# GM3 18:1;O2/18:0

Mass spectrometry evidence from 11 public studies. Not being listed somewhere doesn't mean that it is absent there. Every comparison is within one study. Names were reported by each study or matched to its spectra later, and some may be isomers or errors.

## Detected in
* blood plasma (Mus musculus)	3 studies
* blood plasma (Homo sapiens)	2 studies
* blood plasma (Canis lupus familiaris)	1 study
* aortic valve (Homo sapiens)	1 study
* HT-1080 cells (Homo sapiens)	1 study
* brain (Mus musculus)	1 study
* skeletal muscle (Mus musculus)	1 study
* heart (Mus musculus)	1 study
* heart ventricle (Mus musculus)	1 study

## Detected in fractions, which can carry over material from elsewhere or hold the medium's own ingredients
* skeletal muscle, mitochondria (Homo sapiens)	1 study
* kidney cortex, mitochondria (Rattus norvegicus)	1 study

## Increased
* fibrotic vs mildly diseased section, in tricuspid aortic valve tissue from female patients with fibro-calcific aortic valve disease: 2.6x (n=6)
* calcific vs mildly diseased section, in tricuspid aortic valve tissue from female patients with fibro-calcific aortic valve disease: 2.1x (n=6)
* fibrotic vs mildly diseased section, in bicuspid aortic valve tissue from female patients with fibro-calcific aortic valve disease: 2.1x (n=4)

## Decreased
* streptozotocin-induced diabetes (16 weeks) vs non-diabetic vehicle, in blood plasma of adult male FVB/NJ mice: 3.2x (n=6)
* caPI3K transgene (homozygous) vs non-transgenic, females, in ventricles of approximately 20-week-old female FVB/N mice: 1.7x (n=12)
* caPI3K transgene (heterozygous) vs non-transgenic, females, in ventricles of approximately 20-week-old female FVB/N mice: 1.5x (n=9)